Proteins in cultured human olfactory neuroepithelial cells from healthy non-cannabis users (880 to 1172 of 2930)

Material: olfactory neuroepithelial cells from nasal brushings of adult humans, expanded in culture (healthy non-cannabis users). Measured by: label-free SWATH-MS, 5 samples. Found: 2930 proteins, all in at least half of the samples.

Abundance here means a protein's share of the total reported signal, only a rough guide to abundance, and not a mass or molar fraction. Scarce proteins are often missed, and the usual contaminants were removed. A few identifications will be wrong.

Gene,Protein,Abundance (%)
IGF2BP2,Insulin-like growth factor 2 mRNA-binding protein 2,0.027
COX4I1,"Cytochrome c oxidase subunit 4 isoform 1, mitochondrial",0.027
ITGA11,Integrin alpha-11,0.027
SRP9,Signal recognition particle 9 kDa protein,0.027
ARL1,ADP-ribosylation factor-like protein 1,0.026
NOP2,28S rRNA (cytosine(4447)-C(5))-methyltransferase,0.026
NDRG1,Protein NDRG1,0.026
CD81,Tetraspanin,0.026
DPP3,Dipeptidyl peptidase 3,0.026
EHD3,EH domain-containing protein 3,0.026
SUCLA2,"Succinate--CoA ligase [ADP-forming] subunit beta, mitochondrial",0.026
ARL3,ADP-ribosylation factor-like protein 3,0.026
DYNLRB1,Dynein light chain roadblock-type 1,0.026
YAP1,Transcriptional coactivator YAP1,0.026
SCRN1,Secernin-1,0.026
TBL1XR1,F-box-like/WD repeat-containing protein TBL1XR1,0.026
PRKCA,Protein kinase C alpha type,0.026
SNRPG,Small nuclear ribonucleoprotein G,0.026
SF3B3,Splicing factor 3B subunit 3,0.026
TMEM119,Transmembrane protein 119,0.026
OGDH,2-oxoglutarate dehydrogenase complex component E1,0.026
ICAM1,Intercellular adhesion molecule 1,0.026
SLC35B2,Adenosine 3'-phospho 5'-phosphosulfate transporter 1,0.026
ABCE1,ATP-binding cassette sub-family E member 1,0.026
RAI14,Ankycorbin,0.025
BAX,Apoptosis regulator BAX,0.025
ARPC1B,Actin-related protein 2/3 complex subunit 1B,0.025
TFG,Protein TFG,0.025
PACSIN2,Protein kinase C and casein kinase substrate in neurons protein 2,0.025
TM9SF3,Transmembrane 9 superfamily member 3,0.025
EIF2AK2,"Interferon-induced, double-stranded RNA-activated protein kinase",0.025
PLP2,Proteolipid protein 2,0.025
PARP4,Protein mono-ADP-ribosyltransferase PARP4,0.025
IGFBP7,Insulin-like growth factor-binding protein 7,0.025
TOM1,Target of Myb1 membrane trafficking protein,0.025
ANP32A,Acidic leucine-rich nuclear phosphoprotein 32 family member A,0.025
GNB2,Guanine nucleotide-binding protein G(I)/G(S)/G(T) subunit beta-2,0.025
ADK,Adenosine kinase,0.025
ACOX1,Peroxisomal acyl-coenzyme A oxidase 1,0.025
LMO7,LIM domain only protein 7,0.025
GPD2,"Glycerol-3-phosphate dehydrogenase, mitochondrial",0.025
HIBADH,"3-hydroxyisobutyrate dehydrogenase, mitochondrial",0.025
COPS2,COP9 signalosome complex subunit 2,0.025
NRP1,Neuropilin-1,0.025
SUCLG2,"Succinate--CoA ligase [GDP-forming] subunit beta, mitochondrial",0.025
IPO9,Importin-9,0.025
ZC3HAV1,Zinc finger CCCH-type antiviral protein 1,0.025
GBF1,Golgi-specific brefeldin A-resistance guanine nucleotide exchange factor 1,0.025
ALDOC,Fructose-bisphosphate aldolase C,0.025
MBOAT7,Membrane-bound acylglycerophosphatidylinositol O-acyltransferase MBOAT7,0.025
NDUFA9,"NADH dehydrogenase [ubiquinone] 1 alpha subcomplex subunit 9, mitochondrial",0.025
SERPINE1,Plasminogen activator inhibitor 1,0.025
CPSF7,Cleavage and polyadenylation specificity factor subunit 7,0.025
BZW1,eIF5-mimic protein 2,0.025
ADD1,Alpha-adducin,0.025
UBE2M,NEDD8-conjugating enzyme Ubc12,0.025
EIF3K,Eukaryotic translation initiation factor 3 subunit K,0.025
CNTNAP1,Contactin-associated protein 1,0.025
ANP32E,Acidic leucine-rich nuclear phosphoprotein 32 family member E,0.025
PPP1R18,Phostensin,0.024
SLC38A2,Sodium-coupled neutral amino acid symporter 2,0.024
TRIOBP,TRIO and F-actin-binding protein,0.024
CRK,Adapter molecule crk,0.024
EPB41L2,Band 4.1-like protein 2,0.024
DHCR7,7-dehydrocholesterol reductase,0.024
AHNAK2,Protein AHNAK2,0.024
SF3A1,Splicing factor 3A subunit 1,0.024
MAP1B,Microtubule-associated protein 1B,0.024
HMGA1,High mobility group protein HMG-I/HMG-Y,0.024
MAT2B,Methionine adenosyltransferase 2 subunit beta,0.024
ATP5PB,"ATP synthase peripheral stalk subunit b, mitochondrial",0.024
FARSA,Phenylalanine--tRNA ligase alpha subunit,0.024
PREP,Prolyl endopeptidase,0.024
ATP6V1H,V-type proton ATPase subunit H,0.024
KTN1,Kinectin,0.024
ADGRE5,Adhesion G protein-coupled receptor E5,0.024
SNX12,Sorting nexin-12,0.024
SACM1L,Phosphatidylinositol-3-phosphatase SAC1,0.024
CACYBP,Calcyclin-binding protein,0.024
PDLIM2,PDZ and LIM domain protein 2,0.024
RAB18,Ras-related protein Rab-18,0.024
SF3B2,Splicing factor 3B subunit 2,0.024
TSN,Translin,0.024
SRRM2,Serine/arginine repetitive matrix protein 2,0.024
AKAP12,A-kinase anchor protein 12,0.024
SNRPA1,U2 small nuclear ribonucleoprotein A',0.024
SRI,Sorcin,0.024
KLC1,Kinesin light chain 1,0.024
RDH11,Retinol dehydrogenase 11,0.023
PSIP1,PC4 and SFRS1-interacting protein,0.023
FUBP3,Far upstream element-binding protein 3,0.023
DDX6,Probable ATP-dependent RNA helicase DDX6,0.023
SNX6,Sorting nexin,0.023
CD63,Tetraspanin,0.023
STAT2,Signal transducer and activator of transcription 2,0.023
NDUFA4,Cytochrome c oxidase subunit NDUFA4,0.023
GSTK1,Glutathione S-transferase kappa 1,0.023
HACD3,Very-long-chain (3R)-3-hydroxyacyl-CoA dehydratase 3,0.023
MAP1A,Microtubule-associated protein 1A,0.023
ENAH,Protein enabled homolog,0.023
COX7A2,"Cytochrome c oxidase subunit 7A2, mitochondrial",0.023
PGM3,Phosphoacetylglucosamine mutase,0.023
IDH2,"Isocitrate dehydrogenase [NADP], mitochondrial",0.023
ARHGEF2,Rho guanine nucleotide exchange factor 2,0.023
CALD1,Caldesmon,0.023
PDCD5,Programmed cell death protein 5,0.023
LRRC47,Leucine-rich repeat-containing protein 47,0.023
LAMTOR1,Ragulator complex protein LAMTOR1,0.023
SFXN1,Sideroflexin-1,0.023
UBA2,SUMO-activating enzyme subunit 2,0.023
RCN2,Reticulocalbin-2,0.023
PCOLCE,Procollagen C-endopeptidase enhancer 1,0.023
ESD,S-formylglutathione hydrolase,0.023
SRP68,Signal recognition particle subunit SRP68,0.023
DYNC1LI2,Cytoplasmic dynein 1 light intermediate chain 2,0.023
XPNPEP1,Xaa-Pro aminopeptidase 1,0.022
SF3A3,Splicing factor 3A subunit 3,0.022
POGLUT3,Protein O-glucosyltransferase 3,0.022
IPO4,Importin-4,0.022
GTF2I,General transcription factor II-I,0.022
GLRX3,Glutaredoxin-3,0.022
COL5A2,Collagen alpha-2(V) chain,0.022
SMS,Spermine synthase,0.022
XPOT,Exportin-T,0.022
PTGES3,Prostaglandin E synthase 3,0.022
DNAJA1,DnaJ homolog subfamily A member 1,0.022
FAH,Fumarylacetoacetase,0.022
RPL37A,60S ribosomal protein L37a,0.022
SNTB2,Beta-2-syntrophin,0.022
P3H3,Prolyl 3-hydroxylase 3,0.022
IQGAP2,Ras GTPase-activating-like protein IQGAP2,0.022
C4A,Complement C4-A,0.022
RSL1D1,Ribosomal L1 domain-containing protein 1,0.022
ABCF1,ATP-binding cassette sub-family F member 1,0.022
CTBP1,C-terminal-binding protein 1,0.022
MTHFD1L,MTHFD1L protein,0.022
GALNT2,Polypeptide N-acetylgalactosaminyltransferase 2,0.022
NUP93,Nuclear pore complex protein Nup93,0.022
HEXA,Beta-hexosaminidase subunit alpha,0.022
EGFR,Epidermal growth factor receptor,0.022
TES,Testin,0.022
CIRBP,Cold-inducible RNA-binding protein,0.021
MAPK1,Mitogen-activated protein kinase 1,0.021
DBI,Acyl-CoA-binding protein,0.021
MCM5,DNA replication licensing factor MCM5,0.021
FKBP11,Peptidyl-prolyl cis-trans isomerase FKBP11,0.021
ASS1,Argininosuccinate synthase,0.021
SEC31A,Protein transport protein Sec31A,0.021
NMT1,Glycylpeptide N-tetradecanoyltransferase 1,0.021
NDUFS2,"NADH dehydrogenase [ubiquinone] iron-sulfur protein 2, mitochondrial",0.021
CCN2,CCN family member 2,0.021
SH3GL1,Endophilin-A2,0.021
TMEM33,Transmembrane protein 33,0.021
PTPN1,Tyrosine-protein phosphatase non-receptor type 1,0.021
PGM2,Phosphopentomutase,0.021
ACAD9,"Complex I assembly factor ACAD9, mitochondrial",0.021
PFDN1,Prefoldin subunit 1,0.021
NSFL1C,NSFL1 cofactor p47,0.021
PPME1,Protein phosphatase methylesterase 1,0.021
PURA,Transcriptional activator protein Pur-alpha,0.021
EWSR1,RNA-binding protein EWS,0.021
ZMPSTE24,CAAX prenyl protease 1 homolog,0.021
DYNC1LI1,Cytoplasmic dynein 1 light intermediate chain 1,0.021
PRXL2A,Peroxiredoxin-like 2A,0.021
MED4,Mediator of RNA polymerase II transcription subunit 4,0.021
TUBB2A,Tubulin beta-2A chain,0.021
HMOX1,Heme oxygenase 1,0.021
MPST,3-mercaptopyruvate sulfurtransferase,0.02
NDUFB10,NADH dehydrogenase [ubiquinone] 1 beta subcomplex subunit 10,0.02
CYFIP1,Cytoplasmic FMR1-interacting protein 1,0.02
AK3,"GTP:AMP phosphotransferase AK3, mitochondrial",0.02
TMX1,Thioredoxin-related transmembrane protein 1,0.02
UFL1,E3 UFM1-protein ligase 1,0.02
NUP98,Nuclear pore complex protein Nup98-Nup96,0.02
BCAT1,"Branched-chain-amino-acid aminotransferase, cytosolic",0.02
DPP4,Dipeptidyl peptidase 4,0.02
ANO10,Anoctamin-10,0.02
ADIRF,Adipogenesis regulatory factor,0.02
ADSL,Adenylosuccinate lyase,0.02
SERBP1,SERPINE1 mRNA-binding protein 1,0.02
ALDH2,"Aldehyde dehydrogenase, mitochondrial",0.02
SAE1,SUMO-activating enzyme subunit 1,0.02
HNRNPUL1,Heterogeneous nuclear ribonucleoprotein U-like protein 1,0.02
GNL1,Guanine nucleotide-binding protein-like 1,0.02
VAPB,Vesicle-associated membrane protein-associated protein B/C,0.02
PITRM1,"Presequence protease, mitochondrial",0.02
DCAF6,DDB1- and CUL4-associated factor 6,0.02
PI4KA,Phosphatidylinositol 4-kinase alpha,0.02
EPHX1,Epoxide hydrolase 1,0.02
NDUFA10,"NADH dehydrogenase [ubiquinone] 1 alpha subcomplex subunit 10, mitochondrial",0.02
TMX2,Thioredoxin-related transmembrane protein 2,0.02
TNS1,Tensin-1,0.02
POFUT1,GDP-fucose protein O-fucosyltransferase 1,0.02
ILVBL,2-hydroxyacyl-CoA lyase 2,0.02
DDX27,Probable ATP-dependent RNA helicase DDX27,0.02
ACAA1,"3-ketoacyl-CoA thiolase, peroxisomal",0.02
UPF1,Regulator of nonsense transcripts 1,0.02
SSRP1,FACT complex subunit SSRP1,0.02
PYCR1,"Pyrroline-5-carboxylate reductase 1, mitochondrial",0.02
GPX8,Probable glutathione peroxidase 8,0.02
LANCL1,Glutathione S-transferase LANCL1,0.019
IRGQ,Immunity-related GTPase family Q protein,0.019
TSG101,Tumor susceptibility gene 101 protein,0.019
PSMD7,26S proteasome non-ATPase regulatory subunit 7,0.019
UBA6,Ubiquitin-like modifier-activating enzyme 6,0.019
GAA,Lysosomal alpha-glucosidase,0.019
AP1G1,AP-1 complex subunit gamma-1,0.019
SYNCRIP,Heterogeneous nuclear ribonucleoprotein Q,0.019
CDH2,Cadherin-2,0.019
PXN,Paxillin,0.019
GNAI3,Guanine nucleotide-binding protein G(i) subunit alpha-3,0.019
EIF3J,Eukaryotic translation initiation factor 3 subunit J,0.019
MRC2,C-type mannose receptor 2,0.019
RHOC,Rho-related GTP-binding protein RhoC,0.019
TMEM263,Transmembrane protein 263,0.019
SON,Protein SON,0.019
VPS4B,Vacuolar protein sorting-associated protein 4B,0.019
CSPG4,Chondroitin sulfate proteoglycan 4,0.019
GOLPH3,Golgi phosphoprotein 3,0.019
SUMF2,Sulfatase-modifying factor 2,0.019
CUL4B,"Cullin 4B, isoform CRA_e",0.019
TP53I3,Quinone oxidoreductase PIG3,0.019
AIP,AH receptor-interacting protein,0.019
TMEM214,Transmembrane protein 214,0.019
MCM3,DNA replication licensing factor MCM3,0.019
CARM1,Histone-arginine methyltransferase CARM1,0.019
KRT18,"Keratin, type I cytoskeletal 18",0.019
DYNC1I2,Cytoplasmic dynein 1 intermediate chain 2,0.019
DBNL,Drebrin-like protein,0.019
ACADM,"Acyl-Coenzyme A dehydrogenase, C-4 to C-12 straight chain, isoform CRA_a",0.019
ADI1,Acireductone dioxygenase,0.019
RRAS,Ras-related protein R-Ras,0.019
ECH1,"Delta(3,5)-Delta(2,4)-dienoyl-CoA isomerase, mitochondrial",0.019
PBDC1,Protein PBDC1,0.019
PFKM,"ATP-dependent 6-phosphofructokinase, muscle type",0.019
SH3KBP1,SH3 domain-containing kinase-binding protein 1,0.019
LRPPRC,"Leucine-rich PPR motif-containing protein, mitochondrial",0.019
FAM3C,Protein FAM3C,0.019
TWF1,Twinfilin-1,0.018
UBE2K,Ubiquitin-conjugating enzyme E2 K,0.018
MAP7D1,MAP7 domain-containing protein 1,0.018
SUPT16H,FACT complex subunit SPT16,0.018
PRAF2,PRA1 family protein 2,0.018
PPM1G,Protein phosphatase 1G,0.018
ALDH4A1,"Delta-1-pyrroline-5-carboxylate dehydrogenase, mitochondrial",0.018
CBR3,Carbonyl reductase [NADPH] 3,0.018
NPTN,Neuroplastin,0.018
SEC11A,Signal peptidase complex catalytic subunit SEC11,0.018
PEDS1-UBE2V1,HCG2044781,0.018
OPTN,Optineurin,0.018
CRKL,Crk-like protein,0.018
GMPPA,Mannose-1-phosphate guanylyltransferase regulatory subunit alpha,0.018
AP3S1,AP-3 complex subunit sigma-1,0.018
CYB5B,Cytochrome b5 type B,0.018
NDUFV1,"NADH dehydrogenase [ubiquinone] flavoprotein 1, mitochondrial",0.018
CPT1A,"Carnitine O-palmitoyltransferase 1, liver isoform",0.018
LAMB2,Laminin subunit beta-2,0.018
AP2A2,AP-2 complex subunit alpha-2,0.018
PICALM,Phosphatidylinositol-binding clathrin assembly protein,0.018
ACSL4,Long-chain-fatty-acid--CoA ligase 4,0.018
RPL22L1,60S ribosomal protein L22-like 1,0.018
ITGA8,Integrin alpha-8,0.018
PRPF8,Pre-mRNA-processing-splicing factor 8,0.018
TCERG1,Transcription elongation regulator 1,0.018
NASP,Nuclear autoantigenic sperm protein,0.018
THBS2,Thrombospondin-2,0.018
HGS,Hepatocyte growth factor-regulated tyrosine kinase substrate,0.018
SERPINB2,Plasminogen activator inhibitor 2,0.018
YLPM1,YLP motif-containing protein 1,0.018
SFXN3,Sideroflexin,0.018
CARS1,"Cysteine--tRNA ligase, cytoplasmic",0.018
PFDN5,Prefoldin subunit 5,0.018
TRA2B,Transformer-2 protein homolog beta,0.018
AP1M1,AP-1 complex subunit mu-1,0.018
SEC63,Translocation protein SEC63 homolog,0.018
CAT,Catalase,0.018
PDXK,Pyridoxal kinase,0.018
NEXN,Nexilin,0.018
PLXNB2,Plexin-B2,0.018
IARS2,"Isoleucine--tRNA ligase, mitochondrial",0.018
DAZAP1,DAZ-associated protein 1,0.018
QKI,KH domain-containing RNA-binding protein QKI,0.018
EMD,Emerin,0.018
TIMP3,Metalloproteinase inhibitor 3,0.018
RCC1,Regulator of chromosome condensation,0.018
PCYT1A,Choline-phosphate cytidylyltransferase A,0.018
ATP6V1E1,V-type proton ATPase subunit E 1,0.018
INF2,Inverted formin-2,0.018
DNAJA2,DnaJ homolog subfamily A member 2,0.018
API5,Apoptosis inhibitor 5,0.018
EMILIN1,EMILIN-1,0.017
MCTS1,Malignant T-cell-amplified sequence 1,0.017
PCYT2,Ethanolamine-phosphate cytidylyltransferase,0.017